Lipopolysaccharide-responsive and beige-like anchor protein (LRBA) in Homo sapiens (entries 1 to 285 of 857)

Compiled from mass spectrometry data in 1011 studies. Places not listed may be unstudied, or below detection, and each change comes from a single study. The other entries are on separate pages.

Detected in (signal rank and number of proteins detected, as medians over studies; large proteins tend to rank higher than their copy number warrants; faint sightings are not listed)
- kidney cortex — #150 of 6200 (1 study)
- SNU-C5 cells (Homo sapiens with Escherichia coli) — #200 of 9100 (1 study)
- mammary xenograft tumor (Homo sapiens with Mus musculus) — #200 of 8100 (1 study)
- SNU-C5 cells — #220 of 8000 (1 study)
- cervical squamous cell carcinoma cells — #210 of 6300 (1 study)
- placenta barrier model — #220 of 7000 (1 study)
- MDA-MB-231-LM2 cells — #210 of 5600 (1 study)
- OCI-Ly1 cells — #280 of 7900 (1 study)
- GP2d cells — #250 of 6200 (1 study)
- blood platelets — #160 of 2600 (4 studies, 38 to 400)
- MCF7 and T47D cells — #280 of 7400 (1 study)
- NCI-H1568 cells — #280 of 7200 (1 study)
- LM2 cells — #310 of 7400 (1 study)
- honeycomb cyst airway — #210 of 3500 (1 study)
- LS180 cells — #370 of 11000 (1 study)
- hepatic progenitor cells — #230 of 3400 (1 study)
- platelets — #240 of 3100 (7 studies, 85 to 560)
- small airway — #220 of 2600 (1 study)
- pancreatic neuroendocrine neoplasm — #380 of 7000 (1 study)
- renal proximal tubular epithelial cells — #420 of 7500 (1 study)
- TT cells — #450 of 8100 (1 study)
- renal proximal tubular epithelial cells (Homo sapiens with BK polyomavirus) — #430 of 7500 (1 study)
- bone marrow plasma cells — #380 of 4900 (2 studies, 340 to 420)
- HEK293 Flp-In cells — #510 of 8400 (1 study)
- kidney tubulointerstitium — #460 of 6800 (1 study)
- trophectoderm-like cells — #520 of 8600 (1 study)
- tumor — #450 of 6200 (1 study)
- KBM-7 cells — #500 of 7500 (1 study)
- MKL-1 cells (Homo sapiens with Merkel cell polyomavirus) — #360 of 3900 (1 study)
- hepatocyte-like cells — #340 of 3300 (1 study)
- urothelial cells — #520 of 7500 (1 study)
- KM12L4a cells — #460 of 5600 (1 study)
- urothelial cells (Homo sapiens with BK polyomavirus) — #540 of 7500 (1 study)
- nasal epithelium ALI culture — #430 of 4300 (1 study)
- D283 Med cells — #640 of 9600 (1 study)
- RC-K8 cells — #580 of 7800 (1 study)
- kidney tubular epithelial cells — #630 of 9200 (1 study)
- intestinal organoids — #230 of 1200 (2 studies, 190 to 270)
- nasal epithelium ALI culture (Homo sapiens with Severe acute respiratory syndrome coronavirus 2) — #460 of 4300 (1 study)
- BT-474 cells — #540 of 5800 (4 studies, 36 to 1500)
- LNCaP cells — #550 of 6000 (7 studies, 33 to 690)
- enteroids — #570 of 6300 (1 study)
- cultured breast cell line — #610 of 6900 (1 study)
- CD34+ hematopoietic stem/progenitor cells — #620 of 7000 (1 study)
- Burkitt lymphoma tumor — #520 of 4900 (1 study)
- SET-2 cells — #590 of 5900 (1 study)
- HCCLM3 cells — #600 of 5800 (1 study)
- pancreatic islets — #530 of 4700 (3 studies, 400 to 1100)
- prostate tumor orthograft (Homo sapiens with Mus musculus) — #440 of 3000 (1 study)
- skeletal muscle fibers — #400 of 2400 (3 studies, 250 to 1200)
- A549-hACE2 cells — #700 of 6700 (1 study)
- LNCaP AI cells — #720 of 6700 (1 study)
- head and neck squamous cell carcinoma tumor — #850 of 9200 (1 study)
- A549-hACE2 cells (Homo sapiens with Severe acute respiratory syndrome coronavirus 2) — #730 of 6700 (1 study)
- Hep3B2.1-7 cells — #720 of 6600 (1 study)
- JJN-3 cells — #830 of 8400 (1 study)
- intestinal epithelial cell monolayers — #680 of 5500 (1 study)
- anterior lens capsule — #680 of 5500 (1 study)
- peripheral blood mononuclear cells — #730 of 6100 (4 studies, 110 to 1600)
- NCI-H929 cells — #870 of 8500 (1 study)
- retinal pigment epithelium — #800 of 7100 (1 study)
- naive pluripotent stem cells — #630 of 4300 (1 study)
- iPSC-derived retinal pigment epithelium — #850 of 7600 (1 study)
- colon mucosa — #600 of 3700 (4 studies, 530 to 1100)
- ovarian tumor — #850 of 7300 (3 studies, 720 to 1400)
- colon goblet cells — #830 of 6800 (1 study)
- T-ALL cells — #870 of 7500 (1 study)
- WaGa cells (Homo sapiens with Merkel cell polyomavirus) — #650 of 4200 (1 study)
- RERF-LC-KJ cells — #580 of 3300 (1 study)
- MEL202 R625G-DEG cells — #920 of 7900 (1 study)
- MDA-MB-468 cells — #780 of 5600 (5 studies, 200 to 1900)
- SW620 cells — #850 of 6700 (4 studies, 790 to 1700)
- BT-20 cells — #820 of 6000 (2 studies, 160 to 1500)
- pancreatic duct-like organoids — #760 of 5200 (2 studies, 680 to 840)
- pancreatic tumor epithelium — #600 of 3200 (1 study)
- nasal mucosa — #670 of 4000 (1 study)
- LS1034 cells — #940 of 7900 (1 study)
- organotypic epidermis — #870 of 6700 (1 study)
- patient-derived tumoroids — #870 of 6600 (1 study)
- Panc 10.05 cells — #800 of 5500 (1 study)
- prostate cancer organoids — #920 of 7100 (1 study)
- Ewing sarcoma cells — #940 of 7300 (1 study)
- NCI-H292 cells — #500 of 2000 (1 study)
- T2 cells — #760 of 4700 (1 study)
- PeTa cells — #670 of 3700 (1 study)
- HCT116 cells — #830 of 5400 (32 studies, middle half 610 to 1400)
- Merkel cell carcinoma xenograft tumor (Homo sapiens with Mus musculus) — #1200 of 11000 (1 study)
- COR-L24 cells — #1100 of 8500 (1 study)
- SW1990 cells — #960 of 7000 (1 study)
- stem cell-derived cerebral organoids — #850 of 5600 (1 study)
- SCC13 cells — #770 of 4400 (1 study)
- DKFZ-BT40 cells — #880 of 5600 (1 study)
- ovarian carcinoma — #780 of 4400 (1 study)
- lymphoblastoid cells — #710 of 3600 (2 studies, 250 to 1200)
- NCI-H660 cells — #1200 of 9500 (1 study)
- SNU-423 cells — #970 of 6600 (1 study)
- MOLT-4 cells — #890 of 5600 (2 studies, 770 to 1000)
- low-grade serous ovarian carcinoma cell lines — #880 of 5500 (1 study)
- giant cell tumor of bone cells — #1000 of 7000 (1 study)
- epithelium overlying fibroblastic foci — #610 of 2500 (1 study)
- exocrine pancreas — #930 of 5800 (2 studies, 500 to 1400)
- cancer cell lines — #1000 of 6900 (2 studies, 570 to 1500)
- hESC-derived organoids — #1000 of 7200 (1 study)
- H441 cells — #1100 of 7600 (3 studies, 1100 to 1900)
- iPSC-derived cardioids — #840 of 4600 (1 study)
- memory T cells — #930 of 5500 (1 study)
- sperm — #750 of 3600 (4 studies, 150 to 2000)
- intestine — #640 of 2600 (1 study)
- ME-1 cells — #970 of 5800 (1 study)
- cultured cancer cells — #1200 of 8300 (1 study)
- bronchial epithelial cells (Homo sapiens with Severe acute respiratory syndrome-related coronavirus) — #950 of 5400 (1 study)
- bronchial epithelial cells (Homo sapiens with Severe acute respiratory syndrome coronavirus 2) — #940 of 5400 (1 study)
- ovarian clear cell carcinoma cells — #1000 of 6100 (1 study)
- SW48 cells — #760 of 3400 (1 study)
- synovial membrane — #1100 of 7000 (1 study)
- transplanted colon organoids — #920 of 4700 (1 study)
- colorectal adenoma — #970 of 5200 (2 studies, 790 to 1200)
- T47D cells — #880 of 4300 (8 studies, middle half 440 to 1800)
- Hs 578T cells — #1000 of 5500 (1 study)
- naive T cells — #1000 of 5400 (1 study)
- myocardium — #1100 of 6000 (1 study)
- RKO cells — #1100 of 5900 (7 studies, 470 to 1600)
- Kasumi-1 cells — #980 of 5000 (2 studies, 680 to 1300)
- K029A cells — #1100 of 6600 (1 study)
- NCM460 cells — #520 of 1300 (1 study)
- Capan-2 cells — #700 of 2400 (3 studies, 680 to 890)
- pancreatic tumor — #1300 of 8200 (2 studies, 980 to 1600)
- stratum corneum — #850 of 3500 (1 study)
- SK-MEL-28 cells — #1500 of 11000 (1 study)
- MRC-5 cells — #1100 of 5900 (1 study)
- SW480 and SW620 cells — #880 of 3700 (1 study)
- HFFF2 cells (Homo sapiens with Human betaherpesvirus 5) — #1200 of 6800 (1 study)
- pancreas — #870 of 3600 (6 studies, 650 to 1200)
- MCF10A cells — #1100 of 5600 (9 studies, middle half 870 to 1400)
- SD-1 cells — #1100 of 5700 (1 study)
- colon — #970 of 4300 (8 studies, middle half 650 to 1100)
- H9 embryonic stem cells — #1000 of 4600 (1 study)
- induced hepatocytes — #1100 of 5900 (1 study)
- MRC-5 cells (Homo sapiens with Simian adenovirus Y25 with Severe acute respiratory syndrome coronavirus 2) — #1100 of 5900 (1 study)
- HT-29 cells — #1300 of 7100 (6 studies, 220 to 2000)
- dermal microvascular endothelial cells — #1200 of 6700 (2 studies, 890 to 1500)
- kidney tubules — #1000 of 5000 (1 study)
- HMy2.C1R cells — #1300 of 7700 (1 study)
- SK-BR-3 cells — #1100 of 5600 (3 studies, 120 to 1800)
- A549 cells (Homo sapiens with Influenza A virus) — #1300 of 7100 (4 studies, 580 to 2300)
- SK-MEL-2 cells — #1200 of 6600 (1 study)
- 1321N1 cells — #1600 of 11000 (1 study)
- gingival fibroblasts (Homo sapiens with Human alphaherpesvirus 1) — #1100 of 5200 (1 study)
- liver spheroids — #1200 of 5900 (1 study)
- melanoma — #1300 of 7300 (3 studies, 1100 to 2400)
- MCF7-TR cells — #560 of 1300 (1 study)
- SW1463 cells — #1500 of 8600 (1 study)
- embryoid bodies — #1300 of 7200 (1 study)
- breast tumor — #1000 of 4100 (7 studies, 300 to 1700)
- CD4+CCR6+ T cells — #1100 of 5000 (1 study)
- colon organoids — #920 of 3300 (3 studies, 120 to 1100)
- BT-549 cells — #1300 of 7000 (3 studies, 860 to 2400)
- blood — #930 of 3400 (1 study)
- HPAC cells — #790 of 2400 (3 studies, 380 to 1100)
- ChiPS4 cells — #1000 of 3900 (1 study)
- ARPE-19 cells — #1300 of 6600 (2 studies, 650 to 2000)
- VCaP cells — #1300 of 6300 (2 studies, 550 to 2000)
- Patu-T cells — #860 of 2800 (1 study)
- low-grade serous ovarian cancer cells — #950 of 3400 (1 study)
- SW1710 cells — #820 of 2500 (1 study)
- PSN1 cells — #1600 of 8900 (1 study)
- embryonic stem cells — #1400 of 7100 (6 studies, 300 to 2000)
- amniotic fluid — #700 of 1800 (1 study)
- 293T cells (Homo sapiens with Severe acute respiratory syndrome coronavirus 2) — #1400 of 7600 (1 study)
- osteosarcoma cells — #1400 of 7100 (1 study)
- EBC-1 cells — #1400 of 7100 (1 study)
- Caco-2 cells (Homo sapiens with Severe acute respiratory syndrome coronavirus 2) — #1200 of 5100 (4 studies, 360 to 1500)
- CD4+ T cells — #1500 of 7700 (3 studies, 1400 to 3200)
- UPMM2 cells — #940 of 3000 (1 study)
- U-87 MG cells — #1500 of 7400 (3 studies, 900 to 4600)
- craniopharyngioma — #1000 of 3600 (1 study)
- peripheral blood leukocytes — #1100 of 4100 (1 study)
- OE33 cells — #1200 of 4600 (2 studies, 760 to 1600)
- iPSC-derived cardiac cells — #1400 of 6800 (1 study)
- T-REx-293 cells — #1500 of 7100 (2 studies, 1100 to 1800)
- bronchial epithelial cells — #1100 of 3700 (3 studies, 940 to 1200)
- Caco-2 cells — #1200 of 4900 (6 studies, 530 to 1700)
- soleus muscle — #1200 of 4700 (2 studies, 760 to 1600)
- SU.86.86 cells — #1600 of 7900 (1 study)
- UT-7 cells — #1400 of 5900 (1 study)
- colorectal tumor — #1100 of 4000 (5 studies, 210 to 1800)
- mammary epithelial and breast cancer cell lines — #1200 of 4300 (1 study)
- CHLA-266 cells — #930 of 2700 (1 study)
- colorectal cancer organoids — #1400 of 6200 (3 studies, 520 to 1800)
- T24 cells — #1600 of 7700 (2 studies, 670 to 2500)
- GSC456 glioblastoma stem cells — #1500 of 7000 (1 study)
- iPSC-derived midbrain progenitor cells — #1500 of 6700 (1 study)
- trophoblast stem cells — #1300 of 5200 (2 studies, 350 to 2300)
- HBEC3-KT cells — #1200 of 4600 (1 study)
- Ishikawa cells — #1300 of 5400 (2 studies, 430 to 2200)
- PNT1A cells — #1300 of 5300 (1 study)
- MCF-7 cells — #1300 of 4800 (28 studies, middle half 940 to 1900)
- liver sinusoidal endothelial cells — #1500 of 6800 (1 study)
- THP-1 macrophages (Homo sapiens with Vaccinia virus) — #1500 of 7200 (1 study)
- gastric cancer cell lines — #1600 of 7500 (1 study)
- A673 cells — #1400 of 5900 (2 studies, 830 to 2000)
- SKM-1 cells — #1400 of 6000 (1 study)
- mobilized peripheral blood CD34+ cells — #1700 of 8300 (1 study)
- Calu-3 cells (Homo sapiens with Severe acute respiratory syndrome coronavirus 2) — #1600 of 7400 (4 studies, 280 to 2000)
- KM12SM cells — #1500 of 6700 (1 study)
- HPAF-II cells — #1100 of 3800 (2 studies, 1100 to 1200)
- mesangial cells — #1600 of 6800 (1 study)
- A549 cells (Homo sapiens with Influenza B virus) — #1400 of 5300 (1 study)
- ileum — #1100 of 3500 (1 study)
- AsPC-1 cells — #1200 of 4000 (3 studies, 870 to 1800)
- CD34+ bone marrow cells — #1200 of 4100 (1 study)
- osteoblasts — #1600 of 7100 (1 study)
- induced regulatory T cells — #1100 of 3500 (1 study)
- induced pluripotent stem cells — #1600 of 7200 (19 studies, middle half 910 to 1900)
- Huh7 cells (Homo sapiens with MERS coronavirus) — #1600 of 6900 (1 study)
- iPS cells — #1100 of 3400 (5 studies, 1000 to 2500)
- 22Rv1 cells — #1400 of 5600 (6 studies, 590 to 4400)
- DKFZ-BT66 cells — #1400 of 5700 (1 study)
- RPTEC/TERT1 cells — #1200 of 4000 (1 study)
- HL-60 cells — #1500 of 5800 (2 studies, 1300 to 1600)
- pancreatic stroma — #1400 of 5300 (1 study)
- MKN cells — #900 of 2200 (1 study)
- lung tumor — #1300 of 4700 (5 studies, 540 to 2400)
- lung airway cells — #740 of 1500 (1 study)
- skull bone marrow — #1300 of 4300 (1 study)
- NIH:OVCAR-3 cells — #1400 of 4900 (1 study)
- hematopoietic stem cells — #1100 of 3500 (1 study)
- 92-1 cells — #1100 of 2900 (1 study)
- HEK293T cells (Homo sapiens with Severe acute respiratory syndrome coronavirus 2) — #1400 of 5200 (1 study)
- metastatic tumor — #890 of 2100 (1 study)
- pelvis bone marrow — #1400 of 5500 (1 study)
- HT-1080 cells — #1800 of 8200 (3 studies, 1500 to 2000)
- naive B cells — #1100 of 3300 (2 studies, 1100 to 1200)
- K562 cells — #1500 of 5900 (21 studies, middle half 1100 to 1900)
- A2780 cells — #1700 of 7300 (3 studies, 1600 to 1800)
- HEL92.1.7 cells — #1500 of 5800 (1 study)
- bone marrow reticulocytes — #840 of 1700 (1 study)
- NB1 cells — #1800 of 8300 (2 studies, 680 to 3000)
- jejunal enteroids — #1700 of 6700 (1 study)
- P12-ICHIKAWA cells — #1200 of 3300 (1 study)
- carotid artery — #940 of 2200 (1 study)
- thyroid — #890 of 1900 (1 study)
- HFFF-TERT fibroblasts (Homo sapiens with Human betaherpesvirus 5) — #1700 of 7000 (2 studies, 960 to 2400)
- PLB-985 cells — #1600 of 5900 (1 study)
- KGN cells — #1400 of 4600 (2 studies, 840 to 1900)
- intestinal organoid monolayers (Homo sapiens with microbial community) — #1600 of 6300 (1 study)
- A-498 cells — #1500 of 5300 (2 studies, 700 to 2300)
- LS174T cells — #1400 of 4700 (2 studies, 930 to 1900)
- SUM159PT cells — #1600 of 6000 (4 studies, 230 to 1900)
- H292 cells — #840 of 1700 (1 study)
- limbal epithelial stem cells — #1300 of 4100 (1 study)
- CFPAC-1 cells — #960 of 2200 (2 studies, 900 to 1000)
- JeKo-1 cells — #1500 of 5500 (1 study)
- MFM223 and MDA-MB-231 cells — #1700 of 6900 (1 study)
- glioblastoma stem cells — #1200 of 3400 (1 study)
- lung — #1300 of 4000 (8 studies, middle half 1200 to 1500)
- HepAD38 cells — #1400 of 4400 (1 study)
- Ewing sarcoma xenograft tumors (Homo sapiens with Mus musculus) — #1600 of 5600 (1 study)
- OVCAR-8 cells — #1700 of 6300 (2 studies, 820 to 2500)
- SaOS-2 cells — #1800 of 7000 (1 study)
- skin — #1200 of 3400 (9 studies, middle half 1100 to 1500)
- Jurkat cells — #1700 of 6500 (15 studies, middle half 1300 to 1900)
- SEM cells — #1900 of 8100 (1 study)
- OV81.2 cells — #1800 of 7200 (1 study)
- Flp-In T-REx 293 cells — #1900 of 8300 (1 study)
- OKF6/TERT1 cells — #1400 of 4100 (1 study)
- metastatic pancreatic ductal adenocarcinoma tumor — #1800 of 7000 (1 study)
- MEG-01 cells — #1800 of 7300 (2 studies, 1300 to 2400)
- upper respiratory tract swabs (Homo sapiens with Severe acute respiratory syndrome coronavirus 2) — #750 of 1200 (1 study)
- chronic lymphocytic leukemia cells — #1400 of 4000 (2 studies, 1300 to 1500)
- thyroid gland — #1400 of 4100 (2 studies, 1100 to 1700)
- mesenchymal stem cells — #1800 of 6900 (2 studies, 1700 to 1900)
- SKOV3-IP1 cells — #1700 of 6300 (1 study)
- RS4;11 cells — #1700 of 5800 (1 study)
- PC-3 cells — #1700 of 5800 (10 studies, middle half 1100 to 2400)
- iPSC-derived neural cells — #2000 of 8300 (1 study)
- LN-18 cells — #1000 of 2300 (1 study)
- NUGC cells — #1000 of 2200 (1 study)
- skeletal muscle — #1400 of 3800 (4 studies, 380 to 3300)
- iPSC-derived microglia — #1800 of 6700 (2 studies, 800 to 2800)
- MDA-MB-231 cells — #1600 of 4900 (30 studies, middle half 1100 to 2400)
- alveoli — #830 of 1400 (1 study)
- kidney — #1400 of 3900 (5 studies, 460 to 1500)
- epidermis — #1100 of 2300 (3 studies, 760 to 1200)
- MKN45 cells — #1100 of 2400 (1 study)